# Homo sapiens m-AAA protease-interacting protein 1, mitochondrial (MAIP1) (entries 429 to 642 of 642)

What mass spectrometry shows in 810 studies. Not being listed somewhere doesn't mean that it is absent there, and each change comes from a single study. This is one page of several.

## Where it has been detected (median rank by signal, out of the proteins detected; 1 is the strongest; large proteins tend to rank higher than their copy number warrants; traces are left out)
sperm — no. 3200 of 5000 (3 studies, 2600 to 3200)
ME-1 cells — no. 3400 of 5800 (1 study)
transplanted colon organoids — no. 3100 of 4700 (1 study)
MDA-MB-231-LM2 cells — no. 3300 of 5600 (1 study)
HPNE cells — no. 3100 of 4900 (1 study)
dermal lymphatic endothelial cells — no. 3000 of 4600 (1 study)
1BR3-hTERT cells — no. 3900 of 7400 (1 study)
SK-MEL-239 cells — no. 3100 of 4700 (1 study)
DAOY cells — no. 3500 of 5900 (2 studies, 3200 to 3800)
EBC-1 cells — no. 3800 of 7100 (1 study)
CD34+ hematopoietic stem/progenitor cells — no. 3800 of 7000 (1 study)
neural stem cells — no. 4200 of 8400 (2 studies, 3600 to 4800)
stem cell-derived islets — no. 3100 of 4700 (1 study)
bronchoalveolar lavage fluid — no. 3100 of 4600 (1 study)
MelJuSo cells — no. 3700 of 6700 (1 study)
KYSE-270 cells — no. 4100 of 8300 (1 study)
brain microvascular endothelial cells — no. 3600 of 6300 (2 studies, 3300 to 4000)
D283 Med cells — no. 4500 of 9600 (1 study)
EA.hy926 cells — no. 4100 of 7900 (2 studies, 3500 to 4600)
iPSC-derived dopaminergic neurons — no. 4300 of 8800 (1 study)
MEL202 R625G-DEG cells — no. 4100 of 7900 (1 study)
PNT1A cells — no. 3400 of 5300 (1 study)
MRC-5 cells (Homo sapiens with Simian adenovirus Y25 with Severe acute respiratory syndrome coronavirus 2) — no. 3600 of 5900 (1 study)
SK-N-BE(2) cells — no. 3800 of 6800 (2 studies)
ovarian tumor — no. 4000 of 7300 (3 studies, 3800 to 4200)
HEL cells — no. 3500 of 5500 (1 study)
MRC-5 cells — no. 3600 of 5900 (1 study)
hESC-derived organoids — no. 4000 of 7200 (1 study)
lung tumor — no. 3900 of 6800 (2 studies, 3700 to 4100)
SK-N-BE(2)-C cells — no. 3200 of 4700 (1 study)
enteroids — no. 3800 of 6300 (1 study)
bronchial epithelial cells (Homo sapiens with Severe acute respiratory syndrome coronavirus 2) — no. 3500 of 5400 (1 study)
organotypic epidermis — no. 3900 of 6700 (1 study)
Flp-In 293 cells — no. 4200 of 7700 (1 study)
MOLT-4 cells — no. 3600 of 5600 (2 studies, 3300 to 3800)
intestinal epithelial cell monolayers — no. 3500 of 5500 (1 study)
microglia — no. 4100 of 7200 (1 study)
Capan-2 cells — no. 3400 of 4900 (1 study)
skin organoid epidermis — no. 4000 of 7100 (1 study)
iPSC-derived astrocytes — no. 4000 of 6800 (4 studies, 1300 to 4700)
myotubes — no. 3400 of 4800 (1 study)
1321N1 cells — no. 5100 of 11000 (1 study)
A-498 cells — no. 4200 of 7400 (1 study)
peripheral blood leukemia cells — no. 3700 of 5600 (3 studies, 3400 to 3700)
umbilical vein endothelial cells — no. 3700 of 5900 (3 studies, 2400 to 4200)
iPSC-derived midbrain progenitor cells — no. 4000 of 6700 (1 study)
cultured adipocytes — no. 3800 of 6000 (1 study)
pancreatic cancer cells — no. 3900 of 6300 (3 studies, 1700 to 4500)
lentoid bodies — no. 4600 of 8700 (1 study)
luminal progenitor cells — no. 3800 of 5800 (1 study)
cortical organoids — no. 3800 of 6100 (1 study)
placenta barrier model — no. 4200 of 7000 (1 study)
memory T cells — no. 3700 of 5500 (1 study)
KM12 cells — no. 4100 of 6700 (1 study)
breast — no. 4100 of 6600 (2 studies, 3300 to 4800)
bronchial epithelial cells (Homo sapiens with Severe acute respiratory syndrome-related coronavirus) — no. 3700 of 5400 (1 study)
low-grade serous ovarian carcinoma cell lines — no. 3700 of 5500 (1 study)
medulloblastoma — no. 4400 of 7700 (2 studies, 4200 to 4700)
GAMG cells — no. 4200 of 7000 (2 studies, 3700 to 4800)
naive T cells — no. 3700 of 5400 (1 study)
hTERT RPE-1 cells — no. 4500 of 7800 (2 studies, 3600 to 5400)
KBM-7 cells — no. 4500 of 7500 (1 study)
peripheral blood AML blasts — no. 3800 of 5500 (1 study)
liver sinusoidal endothelial cells — no. 4300 of 6800 (1 study)
SK-N-BE(2) cells (Homo sapiens with Human alphaherpesvirus 3) — no. 3900 of 5600 (1 study)
telencephalic organoids — no. 4000 of 5900 (1 study)
testis — no. 3900 of 5700 (1 study)
LPS141 cells — no. 4200 of 6600 (1 study)
urothelial cells (Homo sapiens with BK polyomavirus) — no. 4500 of 7500 (1 study)
medulloblastoma tumor — no. 4800 of 8300 (1 study)
HFFF-TERT fibroblasts (Homo sapiens with human cytomegalovirus) — no. 4000 of 5800 (1 study)
urothelial cells — no. 4600 of 7500 (1 study)
TEX cells — no. 4300 of 6800 (1 study)
metastatic pancreatic ductal adenocarcinoma tumor — no. 4500 of 7000 (1 study)
tumor — no. 4300 of 6200 (1 study)
thoracic aorta — no. 4600 of 6800 (1 study)
COR-L24 cells — no. 5200 of 8500 (1 study)
Ewing sarcoma cells — no. 4800 of 7300 (1 study)
TIG-3 cells — no. 4700 of 6700 (1 study)
synovial membrane — no. 4800 of 7000 (1 study)
GSC456 glioblastoma stem cells — no. 4900 of 7000 (1 study)

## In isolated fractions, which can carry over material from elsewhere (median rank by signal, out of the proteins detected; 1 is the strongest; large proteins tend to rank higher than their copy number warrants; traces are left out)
HAP1 cells, mitochondria — no. 360 of 2700 (1 study)
liver, RIPA-insoluble fraction — no. 310 of 1600 (1 study)
HCT116 cells, mitochondria — no. 550 of 2700 (1 study)
HEK293T cells, mitochondria — no. 580 of 2700 (1 study)
HEK293 cells, mitochondria — no. 820 of 4800 (4 studies, 490 to 1200)
AMO-1 cells, cell surface — no. 760 of 3300 (2 studies, 640 to 890)
induced pluripotent stem cells, mitochondria-enriched membranes — no. 780 of 3300 (1 study)
PC-3 cells, membranes — no. 940 of 4600 (1 study)
U2OS cells, mitochondrial membranes — no. 860 of 3600 (1 study)
glioblastoma cells, mitochondria-associated membranes — no. 1400 of 7500 (1 study)
U2OS cells, mitochondria-enriched membranes — no. 1100 of 3900 (1 study)
brain white matter, myelin — no. 1300 of 4600 (1 study)
SK-N-BE(2)-C cells, plasma membrane — no. 1400 of 4900 (1 study)

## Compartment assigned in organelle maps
mitochondrion — U2OS cells, NCI-H1568 cells, NCI-H1975 cells, NCI-H2009 cells, NCI-H727 cells, Flp-In 293 cells, MRC-5 cells, fibroblasts, HFFF2 cells, liver, HEK293 cells, SGBS adipocytes, THP-1 cells, iNeurons, iPSC-CMs, A549 cells

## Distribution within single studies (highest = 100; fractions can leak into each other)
biliary tract cancer cell lines 100, pleura cancer cell lines 73, large intestine cancer cell lines 69, liver cancer cell lines 69, down to haematopoietic and lymphoid cancer cell lines 44
hepatocytes 100, hepatic stellate cells 22, Kupffer cells 17, liver sinusoidal endothelial cells 4
RKO cells 100, induced pluripotent stem cells 52, HT-29 cells 48
BV-173 cells cell surface 100, TOM-1 cells cell surface 99, SUP-B15 cells cell surface 89, BEL-1 cells cell surface 89, down to EBV B lymphoblastoid cells cell surface 45
HL-60 cells 100, HEL92.1.7 cells 61, U-937 cells 61, Kasumi-1 cells 55, down to KG-1a cells 27
SU.86.86 cells 100, TT cells 72, KYSE-270 cells 64, COR-L24 cells 40
HCT116 cells 100, U2OS cells 89, HEK293T cells 66, RPE1 cells 53
MCF7 cells 100, SK-MEL-2 cells 88, BLM cells 67, NCI-H1975 cells 63, down to K562 cells 47
Panc 10.05 cells 100, MIA PaCa-2 cells 88, AsPC-1 cells 57, SW1990 cells 54, down to HPAC cells 28
fractions of HEK293T cells: whole 100, microsomes 58, SEC61b-positive ER membrane vesicles 56
fractions of MDA-MB-231 cells: blebbisomes 100, motile vesicles 87, large extracellular vesicles 25, small extracellular vesicles 2

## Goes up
adipogenic differentiation (14 days) vs undifferentiated [human bone marrow-derived mesenchymal stromal cells expanded in culture]: 2.1× (n=5)
30 days of differentiation vs undifferentiated stem cells [human neocortex-derived neuroepithelial stem cell cultures]: 3.8× (n=3)
60 days of differentiation vs undifferentiated stem cells [human neocortex-derived neuroepithelial stem cell cultures]: 4.5× (n=3)
90 days of differentiation vs undifferentiated stem cells [human neocortex-derived neuroepithelial stem cell cultures]: 3.6× (n=3)
120 days of differentiation vs undifferentiated stem cells [human neocortex-derived neuroepithelial stem cell cultures]: 2× (n=2)
rosiglitazone vs solvent control [adipocytes differentiated in culture from stromal vascular fraction cells of human subcutaneous adipose tissue]: 4.2× (n=7)
narciclasine (24 h) vs DMSO [human HMC3 microglial cells]: 1.5× (n=3)
Torin2 (24 h) vs DMSO [human HMC3 microglial cells]: 2.1× (n=3)
iPSC 201B7 vs parental dermal fibroblasts [human induced pluripotent stem cells 201B7 vs human dermal fibroblasts HDF1388 in culture]: 2.8× (n=3)
day 60 vs day 5 of maturation, wild type [human iPSC-derived cardiomyocytes]: 2.6× (n=3)
day 60 vs day 5 of maturation, cTnC D65A mutant [human iPSC-derived cardiomyocytes]: 3.3× (n=3)
day 7 of differentiation vs day 0 iPSCs [human Ff-I01 iPSCs differentiated into hepatocyte-like cells in 2D culture]: 1.5× (n=3)
day 13 of differentiation vs day 0 iPSCs [human Ff-I01 iPSCs differentiated into hepatocyte-like cells in 2D culture]: 1.5× (n=3)
day 17 of differentiation vs day 0 iPSCs [human Ff-I01 iPSCs differentiated into hepatocyte-like cells in 2D culture]: 2.6× (n=2)
day 21 of differentiation vs day 0 iPSCs [human Ff-I01 iPSCs differentiated into hepatocyte-like cells in 2D culture]: 1.6× (n=3)
apical-out suspension culture vs Matrigel culture, both in differentiation medium for 6 days [human jejunal enteroids derived from adult stem cells]: 1.8× (n=4)
imatinib-resistant ImR vs parental K562, both drug-free [human K562 chronic myeloid leukemia cells and their imatinib-resistant derivative ImR]: 2.4× (n=4)
differentiation day 4 (96 h) vs proliferating myoblasts (day -1) [immortalized human KM155C25 skeletal muscle satellite cells]: 1.3× (n=3)
cisplatin-resistant vs cisplatin-sensitive [human MDA-MB-231 triple-negative breast cancer cells]: 3.5× (n=3)
ZNF217 knockout vs wild type [human RC-K8 lymphoma cell clones]: 1.4× (n=4)
differentiation for 10 days vs undifferentiated, wild type [human SH-SY5Y neuroblastoma cells]: 2× (n=3)
SW620 vs SW480 cells [human SW620 colorectal adenocarcinoma cells vs human SW480 colorectal adenocarcinoma cells]: 1.4× (n=3)
MVA infection (12 h) vs mock-infected (12 h) [PMA-differentiated human THP-1 macrophages]: 1.4× (n=2)
MVA infection with cytosine arabinoside (12 h) vs mock-infected (12 h) [PMA-differentiated human THP-1 macrophages]: 1.4× (n=2)
PMA-differentiated M0 macrophages vs undifferentiated THP-1 monocytes [PMA-differentiated human THP-1 macrophages vs human THP-1 cells]: 2.5× (n=3)
TBXT-inhibiting DARPin D4 vs control DARPin E3_5, both with non-targeting sgRNA [human UM-Chor1 chordoma cells expressing Cas9]: 1.9× (n=3)
TBXT-inhibiting DARPin D4 vs control DARPin E3_5, both with IGFBP3 knockout [human UM-Chor1 chordoma cells expressing Cas9]: 1.7× (n=3)

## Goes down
TYW2 knockout vs wild type [human A375 melanoma cells]: 1.6× (n=6)
c9+FTLD-TDP vs healthy control [brain tissue from human donors]: 1.5× (n=10)
BT-549 triple-negative breast cancer cells vs non-tumorigenic MCF-10A cells [human BT-549 breast cancer cells vs human MCF-10A breast epithelial cells]: 11× (n=9)
day 43 vs day 0 of differentiation [human cerebral organoids derived from stem cells]: 1.5× (n=4)
day 70 vs day 0 of differentiation [human cerebral organoids derived from stem cells]: 1.7× (n=4)
day 120 vs day 0 of differentiation [human cerebral organoids derived from stem cells]: 1.8× (n=4)
embryoid bodies vs iPSCs [embryoid bodies differentiated from human hi12 iPSCs vs human hi12 induced pluripotent stem cells]: 1.4× (n=3)
embryoid body differentiation vs undifferentiated stem cells [embryoid bodies differentiated from human H9 embryonic stem cells vs human H9 embryonic stem cells]: 1.4× (n=3)
neoplastic parenchyma vs histologically healthy acinar parenchyma [microdissected parenchymal regions of pancreas from pancreatic ductal adenocarcinoma patients]: 1.9× (n=9)
cerebral amyloid angiopathy vs non-demented controls (Braak 0-3) [frontal cortex tissue homogenates from human donors]: 1.5× (n=5)
MG132 vs untreated, in wild type [mitochondria isolated from human HEK293 cells]: 1.5× (n=3)
HNF4A DNA-binding domain deletion vs wild type, at day 9 [hepatic progenitor cells (day 9 of differentiation) derived from human embryonic stem cells]: 1.9× (n=4)
HNF4A DNA-binding domain deletion vs wild type, at day 16 [immature hepatocytes (day 16 of differentiation) derived from human embryonic stem cells]: 2× (n=4)
25 µM mitragynine (24 h) vs DMSO vehicle [human HT-29 colorectal adenocarcinoma cells]: 2× (n=5)
day 2 vs day 0 of neuronal differentiation [H9 human embryonic stem cells differentiating into induced neurons by NGN2 induction]: 1.4× (n=2)
day 4 vs day 0 of neuronal differentiation [H9 human embryonic stem cells differentiating into induced neurons by NGN2 induction]: 1.4× (n=2)
day 6 vs day 0 of neuronal differentiation [H9 human embryonic stem cells differentiating into induced neurons by NGN2 induction]: 1.5× (n=2)
day 8 vs day 0 of neuronal differentiation [H9 human embryonic stem cells differentiating into induced neurons by NGN2 induction]: 1.4× (n=2); this study has 2 more such comparisons
chronic BRAF-inhibitor resistant vs parental, both DMSO-treated [human K029A melanoma cells]: 1.9× (n=3)
MYLIP knockdown vs non-targeting control [lysosomes isolated by Lyso-IP from human K562 CRISPRi cells (total lysosomal extract)]: 1.4× (n=3)
lymphocyte-rich hepatocellular carcinoma vs adjacent normal tissue [formalin-fixed paraffin-embedded liver tissue from patients with hepatocellular carcinoma]: 1.7× (n=13)
MALAT1 knockdown vs negative control [human LM3 hepatocellular carcinoma cells]: 2× (n=3)
day 15 of differentiation vs day 0, wild type [human LUHMES cells differentiated towards neurons in culture]: 1.5× (n=3)
TGF-β1 (10 days) vs untreated [human MCF10A cells]: 1.6× (n=2)
MDA-MB-231 triple-negative breast cancer cells vs non-tumorigenic MCF-10A cells [human MDA-MB-231 breast cancer cells vs human MCF-10A breast epithelial cells]: 2.1× (n=9)
day 8 vs day 0 of neuronal induction, 2D culture [human ReNcell neural stem cells differentiated into neurons]: 1.4× (n=2)
day 18 vs day 0 of neuronal induction, 2D culture [human ReNcell neural stem cells differentiated into neurons]: 1.4× (n=2)
8 days vs 0 min of differentiation [human pluripotent stem cells differentiating into cerebral organoids]: 1.4× (n=4)
temozolomide for 6 days vs untreated [human U251 glioblastoma cells under continuous temozolomide treatment]: 1.7× (n=5)
reconditioning with whole blood vs decellularized [tissue-engineered human veins]: 1.6× (n=15)

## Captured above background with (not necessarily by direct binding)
3xFLAG-AMBRA1 pull-down vs 3xFLAG alone [anti-FLAG pull-downs from human BT-12 atypical teratoid rhabdoid tumor cells]: 3.8× (n=5)
3xFLAG-AMBRA1 pull-down vs 3xFLAG alone [anti-FLAG pull-downs from human BT-16 atypical teratoid rhabdoid tumor cells]: quantified only in BT16 AMBRA1 (n=5)
3xFLAG-AMBRA1 pull-down vs 3xFLAG alone, both with pevonedistat [anti-FLAG pull-downs from human CHLA-06 atypical teratoid rhabdoid tumor cells]: 2.3× (n=5)
3xFLAG-AMBRA1 pull-down vs 3xFLAG alone, both with pevonedistat [anti-FLAG pull-downs from human CHLA-266 atypical teratoid rhabdoid tumor cells]: 3.3× (n=5)
RP11-433J24.5 microprotein pull-down vs FLAG control [anti-FLAG pull-downs from human cells expressing FLAG-tagged constructs]: 8.6× (n=3)
GFP-ERCC1 R156W pull-down vs GFP alone, untreated [anti-GFP pull-downs from human ERCC1-deficient cells expressing GFP constructs]: quantified only in R156W (n=4)
GFP-ERCC1 R156W pull-down vs GFP alone, after UV [anti-GFP pull-downs from human ERCC1-deficient cells expressing GFP constructs]: quantified only in R156W UV (n=4)
COX4-Flag pull-down vs COA7 knockout control [anti-FLAG pull-downs from human cultured cells]: 3.8× (n=3)
NDUFA9 pull-down vs mitochondrial-targeted control, empty vector, DMSO [streptavidin pull-downs of mitochondrial fractions from human cultured cells expressing TurboID (BF) fusions]: 6.5× (n=3)
TXNDC15-GFP pull-down vs control IP [GFP pull-downs from human cultured epithelial cells]: 3× (n=2)
wild-type envelope pull-down vs control pull-down [anti-FLAG pull-downs from human HaCaT keratinocytes expressing FLAG-tagged dengue virus envelope protein]: 4.9× (n=3)
E273T envelope pull-down vs control pull-down [anti-FLAG pull-downs from human HaCaT keratinocytes expressing FLAG-tagged dengue virus envelope protein]: 6.6× (n=3)
wild-type GCase pull-down vs empty vector control [anti-FLAG pull-downs from human Flp-In T-REx HEK293 cells inducibly expressing V5-FLAG-tagged GCase or empty vector]: 10× (n=2)
E326K GCase pull-down vs empty vector control [anti-FLAG pull-downs from human Flp-In T-REx HEK293 cells inducibly expressing V5-FLAG-tagged GCase or empty vector]: 11× (n=2)
L444P GCase pull-down vs empty vector control [anti-FLAG pull-downs from human Flp-In T-REx HEK293 cells inducibly expressing V5-FLAG-tagged GCase or empty vector]: 10× (n=2)
FLAG-SFXN4 pull-down vs control pull-down [anti-FLAG pull-downs from human HEK293 cells]: 12× (n=3)
COX4-FLAG pull-down vs untagged control [anti-FLAG pull-downs from human HEK293 cells]: 2.9× (n=3)
wild-type GATAD1 pull-down vs non-induced control [anti-FLAG pull-downs from human Flp-In T-REx HEK-293 cells expressing BirA-FLAG-GATAD1]: 2.1× (n=3)
EGFP-MAST1 truncation mast168 pull-down vs EGFP alone [GFP-Trap pull-downs from human HEK293 cells overexpressing EGFP-tagged constructs]: 8.7× (n=3)
full-length MAGOH pull-down vs anti-FLAG control [anti-FLAG pull-downs from human HEK-293 cells]: quantified only in MAGOH full length (n=3)
TwinStrep-AMPK alpha1 pull-down vs vector control pull-down [Strep affinity pull-downs from human HEK293T cells]: 5.2× (n=3)
Af1521 beads vs empty beads, with macrodomain 1 mutant PARP14 expressed [Af1521 macrodomain pull-downs from human HEK293T cells expressing YFP-PARP14 vs empty control-bead pull-downs from human HEK293T cells expressing YFP-PARP14]: 2× (n=5, technical repeats)
Flag-p62 pull-down vs empty vector pull-down [anti-Flag pull-downs from human HEK293T cells]: quantified only in Flag-p62 (n=3)
TOMM22-FLAG pull-down vs empty vector pull-down [anti-FLAG pull-downs from mitochondria of human HEK293T cells]: 5.4× (n=4)
TOMM22-FLAG pull-down vs empty vector pull-down, both after tBu-PhoX crosslinking [anti-FLAG pull-downs from mitochondria of human HEK293T cells]: 2.8× (n=5)
AFG3L2-His pull-down vs cells without His-tagged bait [anti-His pull-downs from human HEK293T Flp-In T-REx cells after DSP cross-linking and digitonin lysis]: 23× (n=4)
AFG3L2 E408Q-His pull-down vs cells without His-tagged bait [anti-His pull-downs from human HEK293T Flp-In T-REx cells after DSP cross-linking and digitonin lysis]: 25× (n=4)
POU5F1B-HA pull-down vs GFP control [anti-HA pull-downs from human HT29 colorectal cancer cells with doxycycline-induced transgene]: 2.6× (n=3)
ATG7(2) pull-down vs empty vector pull-down [anti-FLAG pull-downs from human Huh7 cells]: 4.5× (n=3)
ATG7(2) pull-down vs uninduced control pull-down [anti-FLAG pull-downs from human Huh7 cells]: 4.2× (n=3)
E273T envelope pull-down vs control pull-down [anti-FLAG pull-downs from human Huh7 cells expressing FLAG-tagged dengue virus envelope protein]: 9.3× (n=3)
MBD3-3xFLAG pull-down vs untagged control pull-down [anti-FLAG pull-downs from nuclear extract of human induced pluripotent stem cells]: quantified only in MBD3-FLAG (n=3)
probe 5a (2 µM, 1 h) vs DMSO [probe-labelled proteins enriched by NeutrAvidin pull-down from human Jurkat cells]: 2.4× (n=3)
HSP27 immunoprecipitation vs beads-only control [anti-HSP27 immunoprecipitations from human LNCaP prostate cancer cells]: 3.4× (n=3)
NEK5-BioID pull-down vs empty-vector BioID [streptavidin pull-downs of biotinylated proteins from human MCF-10A breast epithelial cells stably expressing BioID fusions]: quantified only in NEK5-BioID (n=3)
HSP27 immunoprecipitation vs beads-only control [anti-HSP27 immunoprecipitations from human PC-3 prostate cancer cells]: 4.8× (n=3)
GFP-VPS4a pull-down vs GFP control pull-down [anti-GFP pull-downs from human U2OS cells]: quantified only in VPS4a bait (n=3)

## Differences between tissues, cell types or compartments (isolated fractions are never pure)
density fraction 7 (mitochondria-enriched EVs) vs fraction 4 (endo-lysosomal-enriched EVs) [extracellular vesicles isolated by density gradient from postmortem brain tissue of individuals with Alzheimer's disease]: 2.6× higher (n=8)
density fraction 8 vs fraction 1 [extracellular vesicles isolated by density gradient from postmortem brain tissue of individuals with Alzheimer's disease]: 3.2× higher (n=5)
cancer-associated fibroblasts vs cancer cell lines [Homo sapiens]: 3.1× lower (n=3)
membrane/organelle fraction vs cytosol, resting cells [Homo sapiens CD4+ T cells]: 6× higher (n=3)
fibroblasts vs iPSCs [Homo sapiens]: 1.4× lower (n=3)
foreskin fibroblasts vs H9 embryonic stem cells [Homo sapiens]: 1.5× lower (n=3)
foreskin fibroblasts vs HS980 embryonic stem cells [Homo sapiens]: 1.4× lower (n=3)
microsomes vs cell lysate [human HEK293T cells expressing cleavable epitope-tagged SEC61b]: 1.8× lower (n=3)
hepatic stellate cells vs hepatocytes [Homo sapiens]: 4.3× lower (n=3)
liver sinusoidal endothelial cells vs hepatocytes [Homo sapiens]: 22× lower (n=3)
MoVes vs small EVs [extracellular vesicles from human MDA-MB-231 breast cancer cells]: 49× higher (n=3)
nucleus vs whole cell input [human neural stem cells]: 1.7× lower (n=4)
nucleus vs cytosol [human neural stem cells]: 1.7× lower (n=4)
RKO cells vs iPSCs [Homo sapiens]: 1.9× higher (n=3)